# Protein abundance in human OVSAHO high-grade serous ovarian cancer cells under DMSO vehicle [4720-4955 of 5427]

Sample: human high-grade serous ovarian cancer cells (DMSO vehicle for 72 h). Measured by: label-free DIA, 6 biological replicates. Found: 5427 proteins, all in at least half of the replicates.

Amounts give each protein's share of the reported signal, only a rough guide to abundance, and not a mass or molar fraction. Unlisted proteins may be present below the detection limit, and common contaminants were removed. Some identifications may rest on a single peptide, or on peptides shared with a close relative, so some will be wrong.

4720. F10, Coagulation factor X [P00742]; 7.6 ppm, found in 3 of 6
4721. UBXN6, UBX domain-containing protein 6 [Q9BZV1]; 7.6 ppm, found in 3 of 6
4722. PLA2G15, Lysosomal phospholipase A and acyltransferase [Q8NCC3]; 7.6 ppm, found in 3 of 6
4723. ECD, Protein ecdysoneless homolog [O95905]; 7.6 ppm
4724. ZNHIT6, Box C/D snoRNA protein 1 [Q9NWK9]; 7.6 ppm, found in 5 of 6
4725. ZC2HC1A, Zinc finger C2HC domain-containing protein 1A [Q96GY0]; 7.6 ppm, found in 4 of 6
4726. GTF3C4, General transcription factor 3C polypeptide 4 [Q9UKN8]; 7.6 ppm, found in 4 of 6
4727. RALGPS2, Ras-specific guanine nucleotide-releasing factor RalGPS2 [Q86X27]; 7.6 ppm
4728. SAAL1, Protein SAAL1 [Q96ER3]; 7.6 ppm, found in 4 of 6
4729. VAMP7, Vesicle-associated membrane protein 7 [P51809]; 7.6 ppm, found in 5 of 6
4730. MTCL2, Microtubule cross-linking factor 2 [O94964]; 7.6 ppm
4731. TMF1, TATA element modulatory factor [P82094]; 7.6 ppm, found in 5 of 6
4732. IPO13, Importin-13 [O94829]; 7.5 ppm, found in 4 of 6
4733. AP1S2, AP-1 complex subunit sigma-2 [P56377]; 7.5 ppm, found in 4 of 6
4734. ATP1A3, Sodium/potassium-transporting ATPase subunit alpha-3 [P13637]; 7.5 ppm, found in 3 of 6
4735. REXO4, RNA exonuclease 4 [Q9GZR2]; 7.5 ppm, found in 4 of 6
4736. RALGAPA2, Ral GTPase-activating protein subunit alpha-2 [Q2PPJ7]; 7.5 ppm, found in 5 of 6
4737. MTMR2, Phosphatidylinositol-3,5-bisphosphate 3-phosphatase MTMR2 [Q13614]; 7.5 ppm
4738. COG5, Conserved oligomeric Golgi complex subunit 5 [Q9UP83]; 7.5 ppm, found in 3 of 6
4739. TSPYL1, Testis-specific Y-encoded-like protein 1 [Q9H0U9]; 7.5 ppm, found in 5 of 6
4740. HDDC3, Guanosine-3',5'-bis(diphosphate) 3'-pyrophosphohydrolase MESH1 [Q8N4P3]; 7.5 ppm, found in 4 of 6
4741. CCN2, CCN family member 2 [P29279]; 7.5 ppm
4742. MEAK7, MTOR-associated protein MEAK7 [Q6P9B6]; 7.5 ppm, found in 5 of 6
4743. MVD, Diphosphomevalonate decarboxylase [P53602]; 7.5 ppm, found in 4 of 6
4744. ZNF800, Zinc finger protein 800 [Q2TB10]; 7.5 ppm
4745. ASAP1, Arf-GAP with SH3 domain, ANK repeat and PH domain-containing protein 1 [Q9ULH1]; 7.5 ppm
4746. CRIM1, Cysteine-rich motor neuron 1 protein [Q9NZV1]; 7.5 ppm, found in 5 of 6
4747. ODR4, Protein odr-4 homolog [Q5SWX8]; 7.5 ppm, found in 3 of 6
4748. FAM234A, Protein FAM234A [Q9H0X4]; 7.5 ppm, found in 5 of 6
4749. VNN2, Pantetheine hydrolase VNN2 [O95498]; 7.4 ppm, found in 4 of 6
4750. SLC35F6, Solute carrier family 35 member F6 [Q8N357]; 7.4 ppm
4751. TFAP4, Transcription factor AP-4 [Q01664]; 7.4 ppm
4752. ATPAF2, ATP synthase mitochondrial F1 complex assembly factor 2 [Q8N5M1]; 7.4 ppm, found in 3 of 6
4753. SMARCAL1, SWI/SNF-related matrix-associated actin-dependent regulator of chromatin subfamily A-like protein 1 [Q9NZC9]; 7.4 ppm
4754. TRIO, Triple functional domain protein [O75962]; 7.4 ppm
4755. MIA2, Melanoma inhibitory activity protein 2 [Q96PC5]; 7.4 ppm
4756. TUBGCP6, Gamma-tubulin complex component 6 [Q96RT7]; 7.4 ppm, found in 5 of 6
4757. SLFN5, Schlafen family member 5 [Q08AF3]; 7.4 ppm, found in 4 of 6
4758. PIR, Pirin [O00625]; 7.4 ppm
4759. ELP2, Elongator complex protein 2 [Q6IA86]; 7.3 ppm, found in 3 of 6
4760. NCOA6, Nuclear receptor coactivator 6 [Q14686]; 7.3 ppm
4761. EXOG, Nuclease EXOG, mitochondrial [Q9Y2C4]; 7.3 ppm, found in 4 of 6
4762. CD109, CD109 antigen [Q6YHK3]; 7.3 ppm, found in 4 of 6
4763. MRPS10, Small ribosomal subunit protein uS10m [P82664]; 7.3 ppm, found in 5 of 6
4764. KIF20B, Kinesin-like protein KIF20B [Q96Q89]; 7.3 ppm
4765. PLEKHA2, Pleckstrin homology domain-containing family A member 2 [Q9HB19]; 7.3 ppm, found in 3 of 6
4766. TSEN54, tRNA-splicing endonuclease subunit Sen54 [Q7Z6J9]; 7.3 ppm, found in 3 of 6
4767. BIRC5, Baculoviral IAP repeat-containing protein 5 [O15392]; 7.3 ppm
4768. BAG1, BAG family molecular chaperone regulator 1 [Q99933]; 7.3 ppm, found in 5 of 6
4769. ADAM15, Disintegrin and metalloproteinase domain-containing protein 15 [Q13444]; 7.3 ppm, found in 3 of 6
4770. APOL2, Apolipoprotein L2 [Q9BQE5]; 7.3 ppm
4771. SASS6, Spindle assembly abnormal protein 6 homolog [Q6UVJ0]; 7.3 ppm, found in 5 of 6
4772. SLC25A19, Mitochondrial thiamine pyrophosphate carrier [Q9HC21]; 7.2 ppm, found in 5 of 6
4773. DENND10, DENN domain-containing protein 10 [Q8TCE6]; 7.2 ppm, found in 5 of 6
4774. SPINDOC, Spindlin interactor and repressor of chromatin-binding protein [Q9BUA3]; 7.2 ppm, found in 4 of 6
4775. PAAF1, Proteasomal ATPase-associated factor 1 [Q9BRP4]; 7.2 ppm, found in 4 of 6
4776. PEX16, Peroxisomal membrane protein PEX16 [Q9Y5Y5]; 7.2 ppm, found in 3 of 6
4777. DCAF16, DDB1- and CUL4-associated factor 16 [Q9NXF7]; 7.2 ppm, found in 5 of 6
4778. MAN2A1, Alpha-mannosidase 2 [Q16706]; 7.2 ppm, found in 4 of 6
4779. ZNF592, Zinc finger protein 592 [Q92610]; 7.2 ppm, found in 3 of 6
4780. BRD1, Bromodomain-containing protein 1 [O95696]; 7.2 ppm, found in 4 of 6
4781. GEMIN4, Gem-associated protein 4 [P57678]; 7.2 ppm, found in 3 of 6
4782. RAB11FIP1, Rab11 family-interacting protein 1 [Q6WKZ4]; 7.2 ppm, found in 3 of 6
4783. HSPA12A, Heat shock 70 kDa protein 12A [O43301]; 7.1 ppm, found in 4 of 6
4784. GPRC5C, G-protein coupled receptor family C group 5 member C [Q9NQ84]; 7.1 ppm, found in 3 of 6
4785. ARHGAP5, Rho GTPase-activating protein 5 [Q13017]; 7.1 ppm, found in 5 of 6
4786. GOSR1, Golgi SNAP receptor complex member 1 [O95249]; 7.1 ppm
4787. TCF12, Transcription factor 12 [Q99081]; 7.1 ppm, found in 4 of 6
4788. PNKP, Bifunctional polynucleotide phosphatase/kinase [Q96T60]; 7.1 ppm, found in 5 of 6
4789. GPAT4, Glycerol-3-phosphate acyltransferase 4 [Q86UL3]; 7.1 ppm, found in 4 of 6
4790. RIOX2, Ribosomal oxygenase 2 [Q8IUF8]; 7.1 ppm
4791. APOBEC3C, DNA dC->dU-editing enzyme APOBEC-3C [Q9NRW3]; 7.1 ppm, found in 4 of 6
4792. MLH1, DNA mismatch repair protein Mlh1 [P40692]; 7.1 ppm
4793. CWC22, Pre-mRNA-splicing factor CWC22 homolog [Q9HCG8]; 7.1 ppm
4794. IFT81, Intraflagellar transport protein 81 homolog [Q8WYA0]; 7.1 ppm
4795. NCAPH2, Condensin-2 complex subunit H2 [Q6IBW4]; 7.1 ppm
4796. NANP, N-acylneuraminate-9-phosphatase [Q8TBE9]; 7 ppm, found in 4 of 6
4797. SCAPER, S phase cyclin A-associated protein in the endoplasmic reticulum [Q9BY12]; 7 ppm, found in 4 of 6
4798. MADD, MAP kinase-activating death domain protein [Q8WXG6]; 7 ppm, found in 5 of 6
4799. CPB2, Carboxypeptidase B2 [Q96IY4]; 7 ppm, found in 4 of 6
4800. POLR1F, DNA-directed RNA polymerase I subunit RPA43 [Q3B726]; 7 ppm
4801. ALKBH4, Alpha-ketoglutarate-dependent dioxygenase alkB homolog 4 [Q9NXW9]; 7 ppm, found in 3 of 6
4802. TAOK1, Serine/threonine-protein kinase TAO1 [Q7L7X3]; 7 ppm, found in 4 of 6
4803. GSTZ1, Maleylacetoacetate isomerase [O43708]; 7 ppm, found in 3 of 6
4804. RRM2B, Ribonucleoside-diphosphate reductase subunit M2 B [Q7LG56]; 7 ppm, found in 3 of 6
4805. TTC39C, Tetratricopeptide repeat protein 39C [Q8N584]; 7 ppm, found in 5 of 6
4806. OSBPL8, Oxysterol-binding protein-related protein 8 [Q9BZF1]; 7 ppm
4807. LETMD1, LETM1 domain-containing protein 1 [Q6P1Q0]; 7 ppm, found in 3 of 6
4808. ACSF3, Malonate--CoA ligase ACSF3, mitochondrial [Q4G176]; 7 ppm, found in 3 of 6
4809. TMEM164, Transmembrane protein 164 [Q5U3C3]; 7 ppm, found in 3 of 6
4810. SCFD2, Sec1 family domain-containing protein 2 [Q8WU76]; 7 ppm
4811. PHKG2, Phosphorylase b kinase gamma catalytic chain, liver/testis isoform [P15735]; 7 ppm, found in 3 of 6
4812. VPS53, Vacuolar protein sorting-associated protein 53 homolog [Q5VIR6]; 6.9 ppm
4813. ADAM9, Disintegrin and metalloproteinase domain-containing protein 9 [Q13443]; 6.9 ppm
4814. EYA3, Protein phosphatase EYA3 [Q99504]; 6.9 ppm, found in 3 of 6
4815. MGAT1, Alpha-1,3-mannosyl-glycoprotein 2-beta-N-acetylglucosaminyltransferase [P26572]; 6.9 ppm, found in 4 of 6
4816. RYBP, RING1 and YY1-binding protein [Q8N488]; 6.9 ppm
4817. ERAP2, Endoplasmic reticulum aminopeptidase 2 [Q6P179]; 6.9 ppm, found in 3 of 6
4818. SASH1, SAM and SH3 domain-containing protein 1 [O94885]; 6.9 ppm, found in 4 of 6
4819. MNS1, Meiosis-specific nuclear structural protein 1 [Q8NEH6]; 6.9 ppm, found in 3 of 6
4820. MTG2, Mitochondrial ribosome-associated GTPase 2 [Q9H4K7]; 6.9 ppm, found in 3 of 6
4821. ATF6, Cyclic AMP-dependent transcription factor ATF-6 alpha [P18850]; 6.9 ppm, found in 5 of 6
4822. NAA40, N-alpha-acetyltransferase 40 [Q86UY6]; 6.9 ppm, found in 4 of 6
4823. FASTKD5, FAST kinase domain-containing protein 5, mitochondrial [Q7L8L6]; 6.9 ppm, found in 3 of 6
4824. FAM91A1, Protein FAM91A1 [Q658Y4]; 6.9 ppm
4825. MSL1, Male-specific lethal 1 homolog [Q68DK7]; 6.9 ppm, found in 5 of 6
4826. PARL, Presenilin-associated rhomboid-like protein, mitochondrial [Q9H300]; 6.9 ppm, found in 3 of 6
4827. SLIT2, Slit homolog 2 protein [O94813]; 6.9 ppm, found in 4 of 6
4828. EIF4EBP2, Eukaryotic translation initiation factor 4E-binding protein 2 [Q13542]; 6.9 ppm, found in 3 of 6
4829. TFEB, Transcription factor EB [P19484]; 6.8 ppm, found in 5 of 6
4830. AFAP1, Actin filament-associated protein 1 [Q8N556]; 6.8 ppm
4831. CLCN7, H(+)/Cl(-) exchange transporter 7 [P51798]; 6.8 ppm, found in 3 of 6
4832. RBFOX2, RNA binding protein fox-1 homolog 2 [O43251]; 6.8 ppm
4833. NEK7, Serine/threonine-protein kinase Nek7 [Q8TDX7]; 6.8 ppm, found in 3 of 6
4834. INTS14, Integrator complex subunit 14 [Q96SY0]; 6.8 ppm
4835. ISCA2, Iron-sulfur cluster assembly 2 homolog, mitochondrial [Q86U28]; 6.8 ppm, found in 4 of 6
4836. PLXNA1, Plexin-A1 [Q9UIW2]; 6.8 ppm, found in 5 of 6
4837. MED23, Mediator of RNA polymerase II transcription subunit 23 [Q9ULK4]; 6.8 ppm, found in 5 of 6
4838. SYNGR3, Synaptogyrin-3 [O43761]; 6.8 ppm, found in 3 of 6
4839. MRPS21, Small ribosomal subunit protein bS21m [P82921]; 6.8 ppm, found in 4 of 6
4840. NIP7, 60S ribosome subunit biogenesis protein NIP7 homolog [Q9Y221]; 6.8 ppm, found in 3 of 6
4841. DDX59, Probable ATP-dependent RNA helicase DDX59 [Q5T1V6]; 6.8 ppm
4842. MAPKAPK3, MAP kinase-activated protein kinase 3 [Q16644]; 6.7 ppm, found in 4 of 6
4843. UBR5, E3 ubiquitin-protein ligase UBR5 [O95071]; 6.7 ppm
4844. KLF16, Krueppel-like factor 16 [Q9BXK1]; 6.7 ppm
4845. NELL1, Protein kinase C-binding protein NELL1 [Q92832]; 6.7 ppm, found in 4 of 6
4846. TRAF6, TNF receptor-associated factor 6 [Q9Y4K3]; 6.7 ppm, found in 3 of 6
4847. WDR26, WD repeat-containing protein 26 [Q9H7D7]; 6.7 ppm
4848. ZNF281, Zinc finger protein 281 [Q9Y2X9]; 6.7 ppm, found in 5 of 6
4849. ELP3, Elongator complex protein 3 [Q9H9T3]; 6.7 ppm, found in 3 of 6
4850. PRR36, Proline-rich protein 36 [Q9H6K5]; 6.7 ppm
4851. HPS5, BLOC-2 complex member HPS5 [Q9UPZ3]; 6.7 ppm, found in 3 of 6
4852. ZNF629, Zinc finger protein 629 [Q9UEG4]; 6.7 ppm, found in 5 of 6
4853. CARMIL2, Capping protein, Arp2/3 and myosin-I linker protein 2 [Q6F5E8]; 6.7 ppm, found in 4 of 6
4854. CTTNBP2, Cortactin-binding protein 2 [Q8WZ74]; 6.7 ppm, found in 4 of 6
4855. ARL15, ADP-ribosylation factor-like protein 15 [Q9NXU5]; 6.7 ppm, found in 4 of 6
4856. PXMP2, Peroxisomal membrane protein 2 [Q9NR77]; 6.7 ppm, found in 3 of 6
4857. MAIP1, m-AAA protease-interacting protein 1, mitochondrial [Q8WWC4]; 6.7 ppm, found in 3 of 6
4858. EFL1, Elongation factor-like GTPase 1 [Q7Z2Z2]; 6.7 ppm
4859. MSL2, E3 ubiquitin-protein ligase MSL2 [Q9HCI7]; 6.6 ppm, found in 4 of 6
4860. C1orf174, UPF0688 protein C1orf174 [Q8IYL3]; 6.6 ppm, found in 5 of 6
4861. CCDC8, Coiled-coil domain-containing protein 8 [Q9H0W5]; 6.6 ppm
4862. EXOSC4, Exosome complex component RRP41 [Q9NPD3]; 6.6 ppm, found in 3 of 6
4863. MYO1E, Unconventional myosin-Ie [Q12965]; 6.6 ppm, found in 5 of 6
4864. SRCAP, Helicase SRCAP [Q6ZRS2]; 6.6 ppm
4865. LPGAT1, Acyl-CoA:lysophosphatidylglycerol acyltransferase 1 [Q92604]; 6.6 ppm, found in 3 of 6
4866. FABP1, Fatty acid-binding protein, liver [P07148]; 6.6 ppm, found in 3 of 6
4867. BCL2L13, Bcl-2-like protein 13 [Q9BXK5]; 6.6 ppm, found in 4 of 6
4868. POFUT2, GDP-fucose protein O-fucosyltransferase 2 [Q9Y2G5]; 6.5 ppm, found in 3 of 6
4869. BORCS6, BLOC-1-related complex subunit 6 [Q96GS4]; 6.5 ppm
4870. RAB2B, Ras-related protein Rab-2B [Q8WUD1]; 6.5 ppm, found in 3 of 6
4871. SURF1, Surfeit locus protein 1 [Q15526]; 6.5 ppm, found in 3 of 6
4872. VPS37A, Vacuolar protein sorting-associated protein 37A [Q8NEZ2]; 6.5 ppm, found in 5 of 6
4873. MOSPD2, Motile sperm domain-containing protein 2 [Q8NHP6]; 6.5 ppm, found in 3 of 6
4874. RIOK2, Serine/threonine-protein kinase RIO2 [Q9BVS4]; 6.5 ppm
4875. URB1, Nucleolar pre-ribosomal-associated protein 1 [O60287]; 6.5 ppm, found in 3 of 6
4876. CYP4F11, Cytochrome P450 4F11 [Q9HBI6]; 6.5 ppm, found in 4 of 6
4877. CORO1A, Coronin-1A [P31146]; 6.5 ppm
4878. ARHGEF11, Rho guanine nucleotide exchange factor 11 [O15085]; 6.4 ppm
4879. CNTN1, Contactin-1 [Q12860]; 6.4 ppm, found in 4 of 6
4880. STX3, Syntaxin-3 [Q13277]; 6.4 ppm, found in 3 of 6
4881. RPP25L, Ribonuclease P protein subunit p25-like protein [Q8N5L8]; 6.4 ppm, found in 5 of 6
4882. TUFT1, Tuftelin [Q9NNX1]; 6.4 ppm
4883. CCDC97, Coiled-coil domain-containing protein 97 [Q96F63]; 6.4 ppm
4884. CSPG5, Chondroitin sulfate proteoglycan 5 [O95196]; 6.4 ppm, found in 3 of 6
4885. TIMM21, Mitochondrial import inner membrane translocase subunit Tim21 [Q9BVV7]; 6.4 ppm, found in 3 of 6
4886. DHODH, Dihydroorotate dehydrogenase (quinone), mitochondrial [Q02127]; 6.4 ppm, found in 4 of 6
4887. NDUFAF5, Arginine-hydroxylase NDUFAF5, mitochondrial [Q5TEU4]; 6.4 ppm
4888. CDK13, Cyclin-dependent kinase 13 [Q14004]; 6.4 ppm
4889. EPDR1, Mammalian ependymin-related protein 1 [Q9UM22]; 6.3 ppm, found in 3 of 6
4890. HDHD2, Haloacid dehalogenase-like hydrolase domain-containing protein 2 [Q9H0R4]; 6.3 ppm, found in 5 of 6
4891. MRPS11, Small ribosomal subunit protein uS11m [P82912]; 6.3 ppm, found in 4 of 6
4892. POM121, Nuclear envelope pore membrane protein POM 121 [Q96HA1]; 6.3 ppm, found in 3 of 6
4893. TAF7, Transcription initiation factor TFIID subunit 7 [Q15545]; 6.3 ppm
4894. SPG7, Mitochondrial inner membrane m-AAA protease component paraplegin [Q9UQ90]; 6.3 ppm, found in 3 of 6
4895. ATRN, Attractin [O75882]; 6.3 ppm, found in 5 of 6
4896. RSBN1L, Lysine-specific demethylase RSBN1L [Q6PCB5]; 6.3 ppm, found in 3 of 6
4897. TUBB2B, Tubulin beta-2B chain [Q9BVA1]; 6.3 ppm, found in 3 of 6
4898. B4GALT7, Beta-1,4-galactosyltransferase 7 [Q9UBV7]; 6.3 ppm
4899. NFKBIB, NF-kappa-B inhibitor beta [Q15653]; 6.3 ppm
4900. CDIPT, CDP-diacylglycerol--inositol 3-phosphatidyltransferase [O14735]; 6.3 ppm, found in 3 of 6
4901. HSDL1, Inactive hydroxysteroid dehydrogenase-like protein 1 [Q3SXM5]; 6.3 ppm, found in 4 of 6
4902. COQ5, 2-methoxy-6-polyprenyl-1,4-benzoquinol methylase, mitochondrial [Q5HYK3]; 6.3 ppm, found in 5 of 6
4903. FBXO42, F-box only protein 42 [Q6P3S6]; 6.3 ppm, found in 5 of 6
4904. EGFR, Epidermal growth factor receptor [P00533]; 6.3 ppm
4905. ACAD11, Acyl-CoA dehydrogenase family member 11 [Q709F0]; 6.3 ppm, found in 3 of 6
4906. KIFAP3, Kinesin-associated protein 3 [Q92845]; 6.2 ppm, found in 4 of 6
4907. MBLAC1, Metallo-beta-lactamase domain-containing protein 1 [A4D2B0]; 6.2 ppm, found in 4 of 6
4908. PIGS, GPI-anchor transamidase component PIGS [Q96S52]; 6.2 ppm, found in 3 of 6
4909. ARMH3, Armadillo-like helical domain-containing protein 3 [Q5T2E6]; 6.2 ppm, found in 3 of 6
4910. MAEA, E3 ubiquitin-protein transferase MAEA [Q7L5Y9]; 6.2 ppm, found in 4 of 6
4911. MED4, Mediator of RNA polymerase II transcription subunit 4 [Q9NPJ6]; 6.2 ppm, found in 4 of 6
4912. IFT27, Intraflagellar transport protein 27 homolog [Q9BW83]; 6.2 ppm, found in 3 of 6
4913. ZC3H7A, Zinc finger CCCH domain-containing protein 7A [Q8IWR0]; 6.2 ppm, found in 5 of 6
4914. RIPOR1, Rho family-interacting cell polarization regulator 1 [Q6ZS17]; 6.2 ppm, found in 5 of 6
4915. MCUB, Calcium uniporter regulatory subunit MCUb, mitochondrial [Q9NWR8]; 6.2 ppm, found in 4 of 6
4916. NF2, Merlin [P35240]; 6.2 ppm, found in 5 of 6
4917. ABCB8, Mitochondrial potassium channel ATP-binding subunit [Q9NUT2]; 6.1 ppm, found in 3 of 6
4918. TACC1, Transforming acidic coiled-coil-containing protein 1 [O75410]; 6.1 ppm
4919. ZMIZ1, Zinc finger MIZ domain-containing protein 1 [Q9ULJ6]; 6.1 ppm, found in 3 of 6
4920. XPO4, Exportin-4 [Q9C0E2]; 6.1 ppm, found in 3 of 6
4921. ITFG1, T-cell immunomodulatory protein [Q8TB96]; 6.1 ppm
4922. SPG21, Maspardin [Q9NZD8]; 6.1 ppm, found in 3 of 6
4923. WDR76, WD repeat-containing protein 76 [Q9H967]; 6.1 ppm
4924. TAOK2, Serine/threonine-protein kinase TAO2 [Q9UL54]; 6.1 ppm
4925. ECT2, Protein ECT2 [Q9H8V3]; 6.1 ppm, found in 5 of 6
4926. KLK6, Kallikrein-6 [Q92876]; 6.1 ppm, found in 5 of 6
4927. SMYD3, Histone-lysine N-methyltransferase SMYD3 [Q9H7B4]; 6.1 ppm, found in 3 of 6
4928. INTS8, Integrator complex subunit 8 [Q75QN2]; 6.1 ppm, found in 3 of 6
4929. PCNT, Pericentrin [O95613]; 6.1 ppm, found in 5 of 6
4930. ARHGAP21, Rho GTPase-activating protein 21 [Q5T5U3]; 6.1 ppm, found in 5 of 6
4931. ICOSLG, ICOS ligand [O75144]; 6 ppm, found in 4 of 6
4932. CGN, Cingulin [Q9P2M7]; 6 ppm
4933. OGFOD1, Prolyl 3-hydroxylase OGFOD1 [Q8N543]; 6 ppm, found in 5 of 6
4934. PPP1R12C, Protein phosphatase 1 regulatory subunit 12C [Q9BZL4]; 6 ppm, found in 5 of 6
4935. PPHLN1, Periphilin-1 [Q8NEY8]; 6 ppm
4936. CHPF2, Chondroitin sulfate glucuronyltransferase [Q9P2E5]; 6 ppm, found in 5 of 6
4937. VPS39, Vam6/Vps39-like protein [Q96JC1]; 5.9 ppm, found in 3 of 6
4938. LLGL1, Lethal(2) giant larvae protein homolog 1 [Q15334]; 5.9 ppm
4939. GID8, Glucose-induced degradation protein 8 homolog [Q9NWU2]; 5.9 ppm, found in 3 of 6
4940. SUSD2, Sushi domain-containing protein 2 [Q9UGT4]; 5.9 ppm, found in 5 of 6
4941. CCDC85C, Coiled-coil domain-containing protein 85C [A6NKD9]; 5.9 ppm, found in 3 of 6
4942. TBC1D8B, TBC1 domain family member 8B [Q0IIM8]; 5.9 ppm
4943. CCDC71L, Coiled-coil domain-containing protein 71L [Q8N9Z2]; 5.9 ppm, found in 3 of 6
4944. USP13, Ubiquitin carboxyl-terminal hydrolase 13 [Q92995]; 5.9 ppm, found in 3 of 6
4945. B4GALT1, Beta-1,4-galactosyltransferase 1 [P15291]; 5.9 ppm, found in 3 of 6
4946. TJP3, Tight junction protein ZO-3 [O95049]; 5.9 ppm
4947. FAM98C, Protein FAM98C [Q17RN3]; 5.9 ppm, found in 3 of 6
4948. TYW3, tRNA wybutosine-synthesizing protein 3 homolog [Q6IPR3]; 5.9 ppm, found in 3 of 6
4949. BMP7, Bone morphogenetic protein 7 [P18075]; 5.9 ppm
4950. QRSL1, Glutamyl-tRNA(Gln) amidotransferase subunit A, mitochondrial [Q9H0R6]; 5.9 ppm, found in 5 of 6
4951. GAK, Cyclin-G-associated kinase [O14976]; 5.8 ppm
4952. CD44, CD44 antigen [P16070]; 5.8 ppm, found in 4 of 6
4953. BCL9L, B-cell CLL/lymphoma 9-like protein [Q86UU0]; 5.8 ppm, found in 3 of 6
4954. ZCRB1, Zinc finger CCHC-type and RNA-binding motif-containing protein 1 [Q8TBF4]; 5.8 ppm, found in 5 of 6
4955. NR2F2, COUP transcription factor 2 [P24468]; 5.8 ppm, found in 3 of 6